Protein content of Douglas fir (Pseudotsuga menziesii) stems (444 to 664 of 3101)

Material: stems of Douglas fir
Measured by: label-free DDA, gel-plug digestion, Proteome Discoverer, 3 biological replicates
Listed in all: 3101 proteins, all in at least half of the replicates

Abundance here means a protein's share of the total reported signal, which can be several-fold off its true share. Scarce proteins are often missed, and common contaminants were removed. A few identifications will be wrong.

| Gene or accession | Name | Abundance (%) |
| --- | --- | --- |
| PSME_00031342-RA | probable aldo-keto reductase 1-like | 0.039 |
| PSME_00003492-RA | polyadenylate-binding protein 2 | 0.039 |
| PSME_00007930-RA | zinc metalloprotease, putative | 0.039 |
| PSME_00009560-RA | probable fructokinase-6, chloroplastic | 0.039 |
| PSME_00028715-RA | prohibitin-1, mitochondrial | 0.039 |
| PSME_00017404-RA | germin-like protein subfamily 2 member 1 | 0.039 |
| PSME_00011075-RA | chaperonin CPN60-2, mitochondrial | 0.039 |
| PSME_00005544-RA | TCP-1/cpn60 chaperonin family protein | 0.039 |
| PSME_00006284-RA | E3 ubiquitin-protein ligase UPL1-like | 0.038 |
| PSME_00011156-RA | peroxisomal fatty acid beta-oxidation multifunctional protein MFP2 | 0.038 |
| PSME_00016743-RA | alpha-1,4 glucan phosphorylase L-2 isozyme, chloroplastic/amyloplastic | 0.038 |
| PSME_00034734-RA | 40S ribosomal protein S17 | 0.038 |
| PSME_00042228-RA | granule-bound starch synthase 1, chloroplastic/amyloplastic-like isoform X3 | 0.038 |
| PSME_00014796-RA | ribulose bisphosphate carboxylase/oxygenase activase, chloroplastic-like isoform X1 | 0.038 |
| PSME_00024205-RA | glucose-1-phosphate adenylyltransferase large subunit 1 | 0.038 |
| PSME_00005636-RA | pyrophosphate--fructose 6-phosphate 1-phosphotransferase subunit beta | 0.038 |
| PSME_00020175-RA | uninformative | 0.038 |
| PSME_00023288-RA | serine carboxypeptidase-like 45 | 0.038 |
| PSME_00052011-RA | hydroquinone glucosyltransferase-like | 0.038 |
| PSME_00033805-RA | cyanidin-3-O-glucoside 2-O-glucuronosyltransferase | 0.037 |
| PSME_00002671-RA | 60S ribosomal protein L23a-like | 0.037 |
| PSME_00000046-RA | sucrose synthase 2 | 0.037 |
| PSME_00025089-RA | L-ascorbate peroxidase 3, peroxisomal | 0.037 |
| PSME_00052472-RA | scopoletin glucosyltransferase | 0.037 |
| PSME_00015243-RA | ATP synthase CF1 epsilon chain (chloroplast) | 0.037 |
| PSME_00016171-RA | probable RNA-binding protein 46 | 0.037 |
| PSME_00008973-RA |  | 0.037 |
| PSME_00048528-RA | probable inactive purple acid phosphatase 29-like isoform X1 | 0.037 |
| PSME_00028587-RA | GDP-mannose-3',5'-epimerase | 0.037 |
| PSME_00032016-RA | major allergen Pru ar 1 | 0.037 |
| PSME_00003779-RA | protein SSUH2 homolog isoform X1 | 0.037 |
| PSME_00034056-RA | omega-hydroxypalmitate O-feruloyl transferase-like isoform X2 | 0.037 |
| PSME_00036883-RA | photosystem I P700 apoprotein A1 (chloroplast) | 0.036 |
| PSME_00033267-RA | probable methionine--tRNA ligase isoform X4 | 0.036 |
| PSME_00021405-RA | uridylyltransferase-related family protein | 0.036 |
| PSME_00032099-RA | catalase isozyme 1-like | 0.036 |
| PSME_00040846-RA | 2-oxoacid-dependent dioxygenase | 0.036 |
| PSME_00035895-RA | isocitrate dehydrogenase | 0.036 |
| PSME_00000777-RA | 40S ribosomal protein S7-like | 0.036 |
| PSME_00033862-RA | cell division cycle protein 48 homolog | 0.036 |
| PSME_00033547-RA | flavonoid 3',5'-methyltransferase-like | 0.036 |
| PSME_00022650-RA | 26S protease regulatory subunit 6B homolog | 0.036 |
| PSME_00023779-RA | probable phospholipid hydroperoxide glutathione peroxidase | 0.036 |
| PSME_00021429-RA | dihydroxy-acid dehydratase, chloroplastic | 0.036 |
| PSME_00040253-RA |  | 0.036 |
| PSME_00037997-RA | Multiprotein bridging factor 1B | 0.036 |
| PSME_00014107-RA | chaperone protein ClpB3, chloroplastic | 0.035 |
| PSME_00021747-RA | Defensin MtDef4.4 | 0.035 |
| PSME_00016010-RA | phosphoserine aminotransferase 1, chloroplastic-like | 0.035 |
| PSME_00024428-RA | E3 ubiquitin-protein ligase UPL2 | 0.035 |
| PSME_00023908-RA | stem-specific protein TSJT1-like | 0.035 |
| PSME_00019422-RA | 33 kDa ribonucleoprotein, chloroplastic | 0.035 |
| PSME_00038015-RA | ankyrin repeat domain-containing protein 2 | 0.035 |
| PSME_00011759-RA | histone H3.3-like | 0.035 |
| PSME_00019358-RA | allene oxide cyclase 2, chloroplastic | 0.035 |
| PSME_00044710-RA | protein TRI1-like | 0.035 |
| PSME_00008789-RA | pyruvate kinase, cytosolic isozyme | 0.035 |
| PSME_00028107-RA | UDP-glucose 6-dehydrogenase 4 | 0.035 |
| PSME_00040085-RA | NADP-dependent D-sorbitol-6-phosphate dehydrogenase | 0.035 |
| PSME_00035462-RA | probable ATP synthase 24 kDa subunit, mitochondrial | 0.034 |
| PSME_00014905-RA | FRIGIDA-like protein 4a | 0.034 |
| PSME_00047574-RA | 40S ribosomal protein S21-2 | 0.034 |
| PSME_00023768-RA |  | 0.034 |
| PSME_00032790-RA | formate--tetrahydrofolate ligase-like | 0.034 |
| PSME_00017169-RA | NADH dehydrogenase | 0.034 |
| PSME_00054409-RA | Eukaryotic aspartyl protease family protein, putative isoform 4, partial | 0.034 |
| PSME_00044223-RA | cinnamoyl-CoA reductase 1 | 0.034 |
| PSME_00008320-RA | probable pectinesterase/pectinesterase inhibitor 51 | 0.034 |
| PSME_00017816-RA | 60S ribosomal protein L10a-1-like | 0.034 |
| PSME_00006612-RA | polypyrimidine tract-binding protein homolog 3-like isoform X1 | 0.034 |
| PSME_00011261-RA | patellin-3-like | 0.034 |
| PSME_00055567-RA | ruvB-like 2 | 0.034 |
| PSME_00050044-RA | thioredoxin H4-1 | 0.034 |
| PSME_00052028-RA | phospholipase D alpha 1 | 0.034 |
| PSME_00006788-RA | expansin-A8-like | 0.033 |
| PSME_00030002-RA | phospho-2-dehydro-3-deoxyheptonate aldolase 2, chloroplastic | 0.033 |
| PSME_00017103-RA |  | 0.033 |
| PSME_00005683-RA | calreticulin-like | 0.033 |
| PSME_00042587-RA | 2-alkenal reductase (NADP(+)-dependent)-like | 0.033 |
| PSME_00015004-RA |  | 0.033 |
| PSME_00031570-RA | MLP-like protein 423 | 0.033 |
| PSME_00040941-RA | endoglucanase 20 isoform X2 | 0.033 |
| PSME_00031053-RA | polyadenylate-binding protein RBP45 isoform X1 | 0.033 |
| PSME_00020902-RA | bark storage protein A | 0.033 |
| PSME_00005939-RA | calnexin homolog | 0.032 |
| PSME_00044004-RA | nitrogen regulatory protein P-II homolog | 0.032 |
| PSME_00014828-RA | isocitrate dehydrogenase | 0.032 |
| PSME_00018242-RA | delta-1-pyrroline-5-carboxylate synthase | 0.032 |
| PSME_00034015-RA | argininosuccinate synthase, chloroplastic-like | 0.032 |
| PSME_00019162-RA | probable L-ascorbate peroxidase 6, chloroplastic isoform X1 | 0.032 |
| PSME_00006679-RA | alcohol dehydrogenase class-3-like | 0.032 |
| PSME_00014646-RA | KH domain-containing protein At4g18375 | 0.032 |
| PSME_00005643-RA | probable phospholipid hydroperoxide glutathione peroxidase | 0.032 |
| PSME_00019345-RA | LOW QUALITY PROTEIN: aconitate hydratase, cytoplasmic | 0.032 |
| PSME_00044858-RA | CBS domain-containing protein DDB_G0289609-like | 0.032 |
| PSME_00000513-RA | protein DJ-1 homolog D-like isoform X2 | 0.032 |
| PSME_00030732-RA | 60S ribosomal protein L5 | 0.032 |
| PSME_00024203-RA | ubiquitin-like modifier-activating enzyme atg7 | 0.031 |
| PSME_00044855-RA | GDSL esterase/lipase At1g09390 | 0.031 |
| PSME_00011076-RA | proteasome subunit alpha type-6 | 0.031 |
| PSME_00000183-RA | eukaryotic translation initiation factor 2 subunit 3-like | 0.031 |
| PSME_00044756-RA | cysteine proteinase inhibitor 12-like | 0.031 |
| PSME_00010101-RA | obg-like ATPase 1-like | 0.031 |
| PSME_00038984-RA | diphosphomevalonate decarboxylase-like | 0.031 |
| PSME_00013579-RA | DEAD-box ATP-dependent RNA helicase 56 | 0.031 |
| PSME_00005866-RA | citrate synthase, glyoxysomal | 0.031 |
| PSME_00040445-RA | poly(rC)-binding protein 4 | 0.031 |
| PSME_00040755-RA | glyceraldehyde-3-phosphate dehydrogenase B, chloroplastic-like | 0.031 |
| PSME_00010234-RA | citrate synthase, mitochondrial | 0.031 |
| PSME_00048140-RA | peroxidase 12-like | 0.031 |
| PSME_00025180-RA | ATP synthase subunit beta vacuolar, putative | 0.031 |
| PSME_00018352-RA | tubulin beta chain | 0.031 |
| PSME_00017878-RA | KH domain-containing protein At5g56140 isoform X1 | 0.031 |
| PSME_00013095-RA | 2-oxoglutarate dehydrogenase, mitochondrial | 0.03 |
| PSME_00030154-RA | (+)-neomenthol dehydrogenase-like isoform X1 | 0.03 |
| PSME_00046026-RA | laccase-7-like | 0.03 |
| PSME_00015352-RA | proteasome subunit alpha | 0.03 |
| PSME_00043730-RA | grpE protein homolog, mitochondrial | 0.03 |
| PSME_00047885-RA | erlin-2-B | 0.03 |
| PSME_00019197-RA | acid phosphatase 1-like | 0.03 |
| PSME_00025265-RA | ankyrin repeat domain-containing protein 2 | 0.03 |
| PSME_00018930-RA | mitochondrial Rho GTPase 1-like isoform X1 | 0.03 |
| PSME_00011337-RA | stomatin-like protein 2, mitochondrial | 0.03 |
| PSME_00033089-RA | aldose 1-epimerase-like | 0.03 |
| PSME_00033380-RA | peroxidase 4-like | 0.03 |
| PSME_00014556-RA | elongation factor 1-alpha isoform 1 | 0.03 |
| PSME_00018671-RA | RNA-binding family protein isoform 1 | 0.03 |
| PSME_00007283-RA | Cullin-associated and neddylation dissociated | 0.03 |
| PSME_00032798-RA | small nuclear ribonucleoprotein Sm D3-like | 0.03 |
| PSME_00026021-RA | carboxypeptidase Y-like | 0.03 |
| PSME_00048781-RA | aminoacylase-1 isoform X1 | 0.029 |
| PSME_00014106-RA | chaperone protein ClpB3, chloroplastic isoform X2 | 0.029 |
| PSME_00026116-RA | NADH dehydrogenase | 0.029 |
| PSME_00001070-RA | Alcohol dehydrogenase 1 | 0.029 |
| PSME_00004028-RA | NAD(P)-binding rossmann-fold protein | 0.029 |
| PSME_00000629-RA | chorismate synthase, chloroplastic isoform X2 | 0.029 |
| PSME_00000075-RA | alpha-mannosidase-like | 0.029 |
| PSME_00017765-RA | 1,4-dihydroxy-2-naphthoyl-CoA synthase, peroxisomal isoform X1 | 0.029 |
| PSME_00040999-RA | RAN GTPase-activating protein 2 | 0.029 |
| PSME_00007776-RA | protein disulfide isomerase-like protein | 0.029 |
| PSME_00028317-RA | NADH-cytochrome b5 reductase-like protein | 0.029 |
| PSME_00019974-RA | UBP1-associated protein 2C | 0.029 |
| PSME_00039876-RA | early nodulin-like protein 2 | 0.029 |
| PSME_00005642-RA | probable phospholipid hydroperoxide glutathione peroxidase | 0.029 |
| PSME_00027950-RA | uridine 5'-monophosphate synthase | 0.028 |
| PSME_00030271-RA | beta-D-xylosidase 4 | 0.028 |
| PSME_00022324-RA | D-3-phosphoglycerate dehydrogenase 1, chloroplastic | 0.028 |
| PSME_00004877-RA | GDSL esterase/lipase 2-like | 0.028 |
| PSME_00047569-RA | glucan endo-1,3-beta-glucosidase-like | 0.028 |
| PSME_00037338-RA | BAHD family acyltransferase, clade V | 0.028 |
| PSME_00002639-RA | lactoylglutathione lyase | 0.028 |
| PSME_00005064-RA | protein disulfide isomerase-like 2-3 | 0.028 |
| PSME_00020277-RA | ATP synthase subunit O, mitochondrial-like | 0.028 |
| PSME_00018681-RA | NADH dehydrogenase | 0.028 |
| PSME_00002971-RA | lysine--tRNA ligase-like isoform X1 | 0.028 |
| PSME_00047747-RA | serine hydroxymethyltransferase 4 | 0.028 |
| PSME_00016110-RA | ruBisCO large subunit-binding protein subunit alpha | 0.028 |
| PSME_00027953-RA | CLP protease proteolytic subunit 2 | 0.028 |
| PSME_00015940-RA | glutathione S-transferase L3-like | 0.028 |
| PSME_00048866-RA | aminoacylase-1 isoform X2 | 0.028 |
| PSME_00017679-RA | protein SGT1 homolog | 0.028 |
| PSME_00037865-RA | endo-1,3 | 0.028 |
| PSME_00005876-RA | protein transport protein SEC31 homolog B | 0.028 |
| PSME_00013613-RA | GTP-binding nuclear protein Ran1B isoform X1 | 0.028 |
| PSME_00046711-RA | glyoxylate/succinic semialdehyde reductase 1 | 0.028 |
| PSME_00053512-RA | 3-oxo-Delta(4,5)-steroid 5-beta-reductase | 0.028 |
| PSME_00049291-RA | profilin-1 | 0.028 |
| PSME_00033307-RA | Serine carboxypeptidase-like 35 | 0.028 |
| PSME_00003471-RA | 26S proteasome non-ATPase regulatory subunit 1 homolog A | 0.028 |
| PSME_00032758-RA | glutathione reductase, chloroplastic | 0.028 |
| PSME_00020464-RA | phosphoglycerate kinase | 0.028 |
| PSME_00034789-RA |  | 0.027 |
| PSME_00036991-RA | not_annotated | 0.027 |
| PSME_00002059-RA | cysteine desulfurase 1, mitochondrial | 0.027 |
| PSME_00003130-RA | stem-specific protein TSJT1-like | 0.027 |
| PSME_00021737-RA | Mercaptopyruvate sulfurtransferase 1 isoform 3 | 0.027 |
| PSME_00041964-RA | probable tocopherol O-methyltransferase, chloroplastic | 0.027 |
| PSME_00055596-RA | glycine-rich RNA-binding protein 7-like | 0.027 |
| PSME_00007928-RA | presequence protease 2, chloroplastic/mitochondrial-like isoform X2 | 0.027 |
| PSME_00012606-RA | NAP1-related protein 2-like | 0.027 |
| PSME_00031225-RA | mitochondrial aldehyde dehydrogenase family protein | 0.027 |
| PSME_00047882-RA | 14-3-3-like protein | 0.027 |
| PSME_00053053-RA | (RS)-norcoclaurine 6-O-methyltransferase | 0.027 |
| PSME_00014711-RA | cytochrome b-c1 complex subunit 7-2-like, partial | 0.027 |
| PSME_00025958-RA | sucrose-phosphatase 2-like | 0.027 |
| PSME_00045787-RA | mitochondrial carnitine/acylcarnitine carrier-like protein | 0.027 |
| PSME_00021059-RA | glucose-6-phosphate isomerase 1, chloroplastic | 0.027 |
| PSME_00033660-RA | probable histone H2A.7 | 0.027 |
| PSME_00031733-RA | cinnamoyl-CoA reductase 1 | 0.027 |
| PSME_00006277-RA | LOW QUALITY PROTEIN: acidic leucine-rich nuclear phosphoprotein 32-related protein-like | 0.027 |
| PSME_00024130-RA | mannosylglycoprotein endo-beta-mannosidase-like | 0.027 |
| PSME_00006079-RA | CBS domain-containing protein CBSX3, mitochondrial-like | 0.026 |
| PSME_00051045-RA | aspartate aminotransferase, chloroplastic isoform X1 | 0.026 |
| PSME_00022451-RA | adenosylhomocysteinase | 0.026 |
| PSME_00047236-RA | probable phosphoglucomutase-2 isoform X3 | 0.026 |
| PSME_00001164-RA | sucrose synthase 2 | 0.026 |
| PSME_00002552-RA | universal stress protein A-like protein | 0.026 |
| PSME_00017665-RA | serine--glyoxylate aminotransferase | 0.026 |
| PSME_00011993-RA | aspartate--tRNA ligase, cytoplasmic | 0.026 |
| PSME_00039500-RA | inosine-5'-monophosphate dehydrogenase 2 | 0.026 |
| PSME_00042061-RA | NAD-dependent malic enzyme 62 kDa isoform, mitochondrial | 0.026 |
| PSME_00000923-RA | biotin carboxylase 1, chloroplastic | 0.026 |
| PSME_00003660-RA | tubulin beta chain | 0.026 |
| PSME_00014230-RA | 26S proteasome non-ATPase regulatory subunit 4 homolog | 0.026 |
| PSME_00007962-RA | glycerate dehydrogenase isoform X2 | 0.026 |
| PSME_00010490-RA | 30S ribosomal protein S9, chloroplastic-like | 0.026 |
| PSME_00020743-RA | 3-phosphoshikimate 1-carboxyvinyltransferase 2 | 0.026 |
| PSME_00002559-RA | heat shock protein 83 | 0.026 |
| PSME_00027596-RA | chlorophyll a-b binding protein 8, chloroplastic | 0.026 |
| PSME_00002692-RA | L-ascorbate oxidase homolog | 0.026 |
| PSME_00048508-RA | peroxidase 12 | 0.025 |
| PSME_00048855-RA | methyl-CpG-binding domain-containing protein 11-like | 0.025 |
| PSME_00014087-RA | photosystem II 47 kDa protein (chloroplast) | 0.025 |
| PSME_00049168-RA | UBA and UBX domain-containing protein At4g15410 | 0.025 |
| PSME_00016249-RA | thiamine thiazole synthase 2, chloroplastic-like | 0.025 |
| PSME_00001565-RA | probable phospholipid hydroperoxide glutathione peroxidase | 0.025 |
| PSME_00048624-RA | transmembrane emp24 domain-containing protein p24beta3 | 0.025 |
| PSME_00002466-RA | acetylornithine deacetylase-like | 0.025 |
| PSME_00001055-RA | 70 kDa peptidyl-prolyl isomerase-like isoform X1 | 0.025 |
| PSME_00012516-RA | alpha-glucan phosphorylase, H isozyme-like | 0.025 |
| PSME_00000537-RA | ruBisCO large subunit-binding protein subunit alpha isoform X1 | 0.025 |